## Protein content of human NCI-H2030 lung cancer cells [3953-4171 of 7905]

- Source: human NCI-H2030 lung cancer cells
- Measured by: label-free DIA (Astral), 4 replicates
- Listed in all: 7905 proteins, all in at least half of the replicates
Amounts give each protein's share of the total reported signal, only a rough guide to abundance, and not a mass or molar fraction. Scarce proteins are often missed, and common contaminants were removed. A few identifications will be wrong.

| symbol | protein | abundance (ppm) | found in |
| --- | --- | --- | --- |
| ARHGEF10 | Rho guanine nucleotide exchange factor 10 | 19 | 4/4 |
| QTRT2 | Queuine tRNA-ribosyltransferase accessory subunit 2 | 19 | 4/4 |
| NHSL1 | NHS-like protein 1 | 19 | 4/4 |
| USP16 | Ubiquitin carboxyl-terminal hydrolase 16 | 19 | 4/4 |
| NTHL1 | Endonuclease III-like protein 1 | 19 | 4/4 |
| MINDY3 | Ubiquitin carboxyl-terminal hydrolase MINDY-3 | 19 | 4/4 |
| Q6ZSR9 | Uncharacterized protein FLJ45252 | 19 | 4/4 |
| RPP38 | Ribonuclease P protein subunit p38 | 19 | 4/4 |
| CTDSPL2 | CTD small phosphatase-like protein 2 | 19 | 4/4 |
| ANLN | Anillin | 19 | 4/4 |
| TRIM2 | Tripartite motif-containing protein 2 | 19 | 4/4 |
| YIF1A | Protein YIF1A | 19 | 4/4 |
| ZFP36L1 | mRNA decay activator protein ZFP36L1 | 19 | 4/4 |
| CMTM4 | CKLF-like MARVEL transmembrane domain-containing protein 4 | 19 | 4/4 |
| JMJD6 | Bifunctional arginine demethylase and lysyl-hydroxylase JMJD6 | 19 | 4/4 |
| ZC2HC1A | Zinc finger C2HC domain-containing protein 1A | 19 | 4/4 |
| ACSF3 | Malonate--CoA ligase ACSF3, mitochondrial | 19 | 4/4 |
| HOOK3 | Protein Hook homolog 3 | 19 | 4/4 |
| MTMR11 | Myotubularin-related protein 11 | 19 | 2/4 |
| WBP4 | WW domain-binding protein 4 | 19 | 4/4 |
| HAUS4 | HAUS augmin-like complex subunit 4 | 19 | 4/4 |
| SLU7 | Pre-mRNA-splicing factor SLU7 | 19 | 4/4 |
| ATP6AP2 | Renin receptor | 19 | 4/4 |
| SCRN2 | Secernin-2 | 19 | 4/4 |
| WDR45B | WD repeat domain phosphoinositide-interacting protein 3 | 19 | 4/4 |
| PALS2 | Protein PALS2 | 19 | 4/4 |
| MAZ | Myc-associated zinc finger protein | 19 | 4/4 |
| DDX28 | Probable ATP-dependent RNA helicase DDX28 | 19 | 4/4 |
| ERF | ETS domain-containing transcription factor ERF | 19 | 4/4 |
| TSPAN3 | Tetraspanin-3 | 19 | 4/4 |
| SMG8 | Nonsense-mediated mRNA decay factor SMG8 | 19 | 4/4 |
| PHF3 | PHD finger protein 3 | 19 | 4/4 |
| EFL1 | Elongation factor-like GTPase 1 | 19 | 4/4 |
| GALNS | N-acetylgalactosamine-6-sulfatase | 19 | 4/4 |
| PXMP2 | Peroxisomal membrane protein 2 | 19 | 4/4 |
| MRRF | Ribosome-recycling factor, mitochondrial | 19 | 4/4 |
| DERL3/DERL2 | Derlin-3 | 19 | 4/4 |
| PAPOLG | Poly(A) polymerase gamma | 19 | 4/4 |
| MTA3 | Metastasis-associated protein MTA3 | 19 | 4/4 |
| GAN | Gigaxonin | 19 | 4/4 |
| ADPGK | ADP-dependent glucokinase | 19 | 4/4 |
| TBPL1 | TATA box-binding protein-like 1 | 19 | 4/4 |
| TRIM26 | Tripartite motif-containing protein 26 | 19 | 4/4 |
| GGA1 | ADP-ribosylation factor-binding protein GGA1 | 19 | 4/4 |
| INTS12 | Integrator complex subunit 12 | 19 | 4/4 |
| LAMA5 | Laminin subunit alpha-5 | 19 | 4/4 |
| SEPHS2 | Selenide, water dikinase 2 | 19 | 4/4 |
| ATAD2 | ATPase family AAA domain-containing protein 2 | 19 | 4/4 |
| MAP1A | Microtubule-associated protein 1A | 18 | 4/4 |
| CIT | Citron Rho-interacting kinase | 18 | 4/4 |
| WDR44 | WD repeat-containing protein 44 | 18 | 4/4 |
| BRF1 | Transcription factor IIIB 90 kDa subunit | 18 | 4/4 |
| SYTL4 | Synaptotagmin-like protein 4 | 18 | 4/4 |
| FIBP | Acidic fibroblast growth factor intracellular-binding protein | 18 | 4/4 |
| UBE2R2 | Ubiquitin-conjugating enzyme E2 R2 | 18 | 4/4 |
| SLC7A6OS | Probable RNA polymerase II nuclear localization protein SLC7A6OS | 18 | 4/4 |
| NPTN | Neuroplastin | 18 | 4/4 |
| AMDHD1 | Probable imidazolonepropionase | 18 | 4/4 |
| POLR1F | DNA-directed RNA polymerase I subunit RPA43 | 18 | 4/4 |
| NDUFA4 | Cytochrome c oxidase subunit NDUFA4 | 18 | 4/4 |
| SLC7A6 | Y+L amino acid transporter 2 | 18 | 4/4 |
| DEGS1 | Sphingolipid delta(4)-desaturase DES1 | 18 | 4/4 |
| PRKAR2B | cAMP-dependent protein kinase type II-beta regulatory subunit | 18 | 4/4 |
| EMC3 | ER membrane protein complex subunit 3 | 18 | 4/4 |
| MT-ND4 | NADH-ubiquinone oxidoreductase chain 4 | 18 | 4/4 |
| GOLGA7 | Golgin subfamily A member 7 | 18 | 4/4 |
| TPRKB | EKC/KEOPS complex subunit TPRKB | 18 | 4/4 |
| MGAT2 | Alpha-1,6-mannosyl-glycoprotein 2-beta-N-acetylglucosaminyltransferase | 18 | 4/4 |
| TUBB2B | Tubulin beta-2B chain | 18 | 4/4 |
| PCBD2 | Pterin-4-alpha-carbinolamine dehydratase 2 | 18 | 4/4 |
| GAK | Cyclin-G-associated kinase | 18 | 4/4 |
| TAF10 | Transcription initiation factor TFIID subunit 10 | 18 | 4/4 |
| WDR6 | tRNA (34-2'-O)-methyltransferase regulator WDR6 | 18 | 4/4 |
| MAP3K2 | Mitogen-activated protein kinase kinase kinase 2 | 18 | 4/4 |
| NOMO2 | BOS complex subunit NOMO2 | 18 | 4/4 |
| CHUK | Inhibitor of nuclear factor kappa-B kinase subunit alpha | 18 | 4/4 |
| ZMYND8 | MYND-type zinc finger-containing chromatin reader ZMYND8 | 18 | 4/4 |
| UBE2G1 | Ubiquitin-conjugating enzyme E2 G1 | 18 | 4/4 |
| GTF2H3 | General transcription factor IIH subunit 3 | 18 | 4/4 |
| RSF1 | Remodeling and spacing factor 1 | 18 | 4/4 |
| ROGDI | Protein rogdi homolog | 18 | 4/4 |
| TRAPPC6B | Trafficking protein particle complex subunit 6B | 18 | 4/4 |
| ZNF830 | Zinc finger protein 830 | 18 | 4/4 |
| GPN1 | GPN-loop GTPase 1 | 18 | 4/4 |
| NADK2 | NAD kinase 2, mitochondrial | 18 | 4/4 |
| GCDH | Glutaryl-CoA dehydrogenase, mitochondrial | 18 | 4/4 |
| SIRT1 | NAD-dependent protein deacetylase sirtuin-1 | 18 | 4/4 |
| POLR2I | DNA-directed RNA polymerase II subunit RPB9 | 18 | 4/4 |
| FYCO1 | FYVE and coiled-coil domain-containing protein 1 | 18 | 4/4 |
| SCAF8 | SR-related and CTD-associated factor 8 | 18 | 4/4 |
| EIF4ENIF1 | Eukaryotic translation initiation factor 4E transporter | 18 | 4/4 |
| ATG5 | Autophagy protein 5 | 18 | 4/4 |
| SLC35F2 | Solute carrier family 35 member F2 | 18 | 4/4 |
| VPS26C | Vacuolar protein sorting-associated protein 26C | 18 | 4/4 |
| SCCPDH | Saccharopine dehydrogenase-like oxidoreductase | 18 | 4/4 |
| MAEA | E3 ubiquitin-protein transferase MAEA | 18 | 4/4 |
| GK/GK3 | Glycerol kinase | 18 | 4/4 |
| SFXN4 | Sideroflexin-4 | 18 | 4/4 |
| SEC61G | Protein transport protein Sec61 subunit gamma | 18 | 3/4 |
| ARFIP1 | Arfaptin-1 | 18 | 4/4 |
| ZC3H13 | Zinc finger CCCH domain-containing protein 13 | 18 | 4/4 |
| RPRD2 | Regulation of nuclear pre-mRNA domain-containing protein 2 | 18 | 4/4 |
| GOLM1 | Golgi membrane protein 1 | 18 | 4/4 |
| RAF1 | RAF proto-oncogene serine/threonine-protein kinase | 18 | 4/4 |
| SLC19A1 | Reduced folate transporter | 18 | 4/4 |
| ATPAF2 | ATP synthase mitochondrial F1 complex assembly factor 2 | 18 | 4/4 |
| ALG5 | Dolichyl-phosphate beta-glucosyltransferase | 18 | 4/4 |
| SERINC1 | Serine incorporator 1 | 18 | 4/4 |
| TMEM209 | Transmembrane protein 209 | 18 | 4/4 |
| TOP3A | DNA topoisomerase 3-alpha | 18 | 4/4 |
| SMARCAD1 | SWI/SNF-related matrix-associated actin-dependent regulator of chromatin subfamily A containing DEAD/H box 1 | 18 | 4/4 |
| MRFAP1 | MORF4 family-associated protein 1 | 18 | 4/4 |
| ARHGAP4 | Rho GTPase-activating protein 4 | 18 | 4/4 |
| FBXO7 | F-box only protein 7 | 18 | 4/4 |
| GGA2 | ADP-ribosylation factor-binding protein GGA2 | 18 | 4/4 |
| PTK2 | Focal adhesion kinase 1 | 18 | 4/4 |
| CASC3 | Protein CASC3 | 18 | 4/4 |
| MCM10 | Protein MCM10 homolog | 18 | 4/4 |
| VPS11 | Vacuolar protein sorting-associated protein 11 homolog | 18 | 4/4 |
| SLIT1 | Slit homolog 1 protein | 18 | 2/4 |
| RALBP1 | RalA-binding protein 1 | 18 | 4/4 |
| RCL1 | RNA 3'-terminal phosphate cyclase-like protein | 18 | 4/4 |
| POGZ | Pogo transposable element with ZNF domain | 18 | 4/4 |
| BUB1B | Mitotic checkpoint serine/threonine-protein kinase BUB1 beta | 18 | 4/4 |
| EEF1AKMT2 | EEF1A lysine methyltransferase 2 | 18 | 4/4 |
| RP2 | Protein XRP2 | 18 | 4/4 |
| CCHCR1 | Coiled-coil alpha-helical rod protein 1 | 18 | 4/4 |
| SPAG1 | Sperm-associated antigen 1 | 18 | 4/4 |
| MLST8 | Target of rapamycin complex subunit LST8 | 18 | 4/4 |
| PEX26 | Peroxisome assembly protein 26 | 18 | 4/4 |
| LYPLAL1 | Lysophospholipase-like protein 1 | 18 | 4/4 |
| TTI2 | TELO2-interacting protein 2 | 18 | 4/4 |
| C11orf54 | Ester hydrolase C11orf54 | 18 | 4/4 |
| HELZ2 | 3'-5' exoribonuclease HELZ2 | 18 | 4/4 |
| AAK1 | AP2-associated protein kinase 1 | 18 | 4/4 |
| RETREG3 | Reticulophagy regulator 3 | 18 | 4/4 |
| GINS2 | DNA replication complex GINS protein PSF2 | 18 | 4/4 |
| USP25 | Ubiquitin carboxyl-terminal hydrolase 25 | 18 | 4/4 |
| NDUFB8 | NADH dehydrogenase [ubiquinone] 1 beta subcomplex subunit 8, mitochondrial | 18 | 4/4 |
| TMEM41A | Transmembrane protein 41A | 18 | 4/4 |
| AKAP1 | A-kinase anchor protein 1, mitochondrial | 18 | 4/4 |
| POLR3B | DNA-directed RNA polymerase III subunit RPC2 | 17 | 4/4 |
| CAMSAP1 | Calmodulin-regulated spectrin-associated protein 1 | 17 | 4/4 |
| KIF3B | Kinesin-like protein KIF3B | 17 | 4/4 |
| FOSL2 | Fos-related antigen 2 | 17 | 4/4 |
| MED17 | Mediator of RNA polymerase II transcription subunit 17 | 17 | 4/4 |
| PHLDB1 | Pleckstrin homology-like domain family B member 1 | 17 | 4/4 |
| TBC1D13 | TBC1 domain family member 13 | 17 | 4/4 |
| HDDC3 | Guanosine-3',5'-bis(diphosphate) 3'-pyrophosphohydrolase MESH1 | 17 | 4/4 |
| ELOA | Elongin-A | 17 | 4/4 |
| PPIL2 | RING-type E3 ubiquitin-protein ligase PPIL2 | 17 | 4/4 |
| SLC25A29 | Mitochondrial basic amino acids transporter | 17 | 4/4 |
| CCDC134 | Coiled-coil domain-containing protein 134 | 17 | 4/4 |
| GNPAT | Dihydroxyacetone phosphate acyltransferase | 17 | 4/4 |
| CENPH | Centromere protein H | 17 | 4/4 |
| EPHX2 | Bifunctional epoxide hydrolase 2 | 17 | 4/4 |
| MAN2A1 | Alpha-mannosidase 2 | 17 | 4/4 |
| IMPA2 | Inositol monophosphatase 2 | 17 | 4/4 |
| RSBN1L | Lysine-specific demethylase RSBN1L | 17 | 4/4 |
| PPP3R1 | Calcineurin subunit B type 1 | 17 | 4/4 |
| CDC26 | Anaphase-promoting complex subunit CDC26 | 17 | 3/4 |
| CLMN | Calmin | 17 | 4/4 |
| MEAF6 | Chromatin modification-related protein MEAF6 | 17 | 4/4 |
| ZNF771 | Zinc finger protein 771 | 17 | 4/4 |
| CERS6 | Ceramide synthase 6 | 17 | 4/4 |
| FAM133B/FAM133A | Protein FAM133B | 17 | 4/4 |
| HELLS | Lymphoid-specific helicase | 17 | 4/4 |
| LRP1 | Prolow-density lipoprotein receptor-related protein 1 | 17 | 4/4 |
| EOGT | EGF domain-specific O-linked N-acetylglucosamine transferase | 17 | 4/4 |
| DFFB | DNA fragmentation factor subunit beta | 17 | 4/4 |
| GIT2 | ARF GTPase-activating protein GIT2 | 17 | 4/4 |
| TMF1 | TATA element modulatory factor | 17 | 4/4 |
| MYO19 | Unconventional myosin-XIX | 17 | 4/4 |
| GUSB | Beta-glucuronidase | 17 | 4/4 |
| MAPKAPK2 | MAP kinase-activated protein kinase 2 | 17 | 4/4 |
| AACS | Acetoacetyl-CoA synthetase | 17 | 4/4 |
| TASOR | Protein TASOR | 17 | 4/4 |
| SYTL2 | Synaptotagmin-like protein 2 | 17 | 4/4 |
| DSN1 | Kinetochore-associated protein DSN1 homolog | 17 | 4/4 |
| SMARCAL1 | SWI/SNF-related matrix-associated actin-dependent regulator of chromatin subfamily A-like protein 1 | 17 | 4/4 |
| ZWINT | Outer kinetochore KNL1 complex subunit ZWINT | 17 | 4/4 |
| RBM7 | RNA-binding protein 7 | 17 | 4/4 |
| ADAM17 | Disintegrin and metalloproteinase domain-containing protein 17 | 17 | 4/4 |
| ANAPC4 | Anaphase-promoting complex subunit 4 | 17 | 4/4 |
| COMMD6 | COMM domain-containing protein 6 | 17 | 4/4 |
| ZNF579 | Zinc finger protein 579 | 17 | 4/4 |
| RAB27B | Ras-related protein Rab-27B | 17 | 4/4 |
| DPF2 | Zinc finger protein ubi-d4 | 17 | 4/4 |
| CUX1 | Homeobox protein cut-like 1 | 17 | 4/4 |
| DDX59 | Probable ATP-dependent RNA helicase DDX59 | 17 | 4/4 |
| RARS2 | Probable arginine--tRNA ligase, mitochondrial | 17 | 4/4 |
| RAB24 | Ras-related protein Rab-24 | 17 | 4/4 |
| WDR47 | WD repeat-containing protein 47 | 17 | 4/4 |
| TOX4 | TOX high mobility group box family member 4 | 17 | 4/4 |
| EHD3 | EH domain-containing protein 3 | 17 | 4/4 |
| RAB6B | Ras-related protein Rab-6B | 17 | 4/4 |
| WIZ | Protein Wiz | 17 | 4/4 |
| BRD2 | Bromodomain-containing protein 2 | 17 | 4/4 |
| FHL3 | Four and a half LIM domains protein 3 | 17 | 4/4 |
| ARHGEF12 | Rho guanine nucleotide exchange factor 12 | 17 | 4/4 |
| TMEM106B | Transmembrane protein 106B | 17 | 4/4 |
| BSDC1 | BSD domain-containing protein 1 | 17 | 4/4 |
| BRD9 | Bromodomain-containing protein 9 | 17 | 4/4 |
| PPP2R1B | Serine/threonine-protein phosphatase 2A 65 kDa regulatory subunit A beta isoform | 17 | 4/4 |
| MTCL2 | Microtubule cross-linking factor 2 | 17 | 4/4 |
| POLR2F | DNA-directed RNA polymerases I, II, and III subunit RPABC2 | 17 | 2/4 |
| PALM | Paralemmin-1 | 17 | 4/4 |
| TIMELESS | Protein timeless homolog | 17 | 4/4 |
| HEXIM2 | Protein HEXIM2 | 17 | 4/4 |
| LRRC42 | Leucine-rich repeat-containing protein 42 | 17 | 4/4 |
| PCIF1 | mRNA (2'-O-methyladenosine-N(6)-)-methyltransferase | 17 | 4/4 |
| POGK | Pogo transposable element with KRAB domain | 17 | 4/4 |
| RICTOR | Rapamycin-insensitive companion of mTOR | 17 | 4/4 |
| VPS72 | Vacuolar protein sorting-associated protein 72 homolog | 17 | 4/4 |
| DPH1 | 2-(3-amino-3-carboxypropyl)histidine synthase subunit 1 | 17 | 4/4 |
| BCKDK | Branched-chain alpha-ketoacid dehydrogenase kinase | 17 | 4/4 |
| OSBPL9 | Oxysterol-binding protein-related protein 9 | 17 | 4/4 |
| HOOK1 | Protein Hook homolog 1 | 17 | 4/4 |
| INTS9 | Integrator complex subunit 9 | 17 | 4/4 |